PF3D7_1225700 – VAC14 domain-containing protein, putative in Plasmodium falciparum

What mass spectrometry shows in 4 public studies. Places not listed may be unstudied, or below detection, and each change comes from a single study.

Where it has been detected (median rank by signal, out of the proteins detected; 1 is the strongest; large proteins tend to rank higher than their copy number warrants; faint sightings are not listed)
gametocytes	no. 1000 of 4300 (1 study)
cultured cells	no. 1100 of 3800 (2 studies, 1000 to 1300)
asexual blood stage (Plasmodium falciparum with Homo sapiens)	no. 2100 of 5900 (1 study)
cultured cells (Plasmodium falciparum with Homo sapiens)	no. 1700 of 2600 (1 study)

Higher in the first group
Plasmodium falciparum parasites in cultured human red blood cells, whole cell lysate; GID2 knockout vs wild type: 1.6-fold (n=5)
Plasmodium falciparum gametocytes in cultured human red blood cells; GD1 knockout vs wild type, day 5: 1.8-fold (n=5)